Title: Complement C4 gamma chain (C4A), Gallus gallus

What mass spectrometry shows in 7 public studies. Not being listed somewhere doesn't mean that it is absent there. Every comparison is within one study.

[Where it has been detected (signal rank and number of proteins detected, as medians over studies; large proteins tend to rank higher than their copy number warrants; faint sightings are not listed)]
  blood plasma: #48 of 410 (2 studies, 48 to 49)
  liver: #2000 of 5300 (1 study)
  bursa of Fabricius (Gallus gallus with Reticuloendotheliosis virus): #2800 of 5600 (1 study)
  brain: #4300 of 6300 (1 study)

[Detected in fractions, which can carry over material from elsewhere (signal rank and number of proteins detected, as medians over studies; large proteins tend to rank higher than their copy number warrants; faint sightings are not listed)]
  egg yolk, extracellular vesicles: #15 of 290 (2 studies, 9 to 21)